== ATG4B – Cysteine protease in Chlorocebus sabaeus ==

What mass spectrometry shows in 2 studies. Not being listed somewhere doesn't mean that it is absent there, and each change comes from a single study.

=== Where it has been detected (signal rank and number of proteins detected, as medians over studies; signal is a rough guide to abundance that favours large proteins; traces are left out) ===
• COS-7 cells | #2600 of 7900 (1 study)
• Vero E6 cells (Chlorocebus sabaeus with Severe acute respiratory syndrome coronavirus 2) | #2400 of 6100 (1 study)
• Vero E6 cells | #2500 of 6100 (1 study)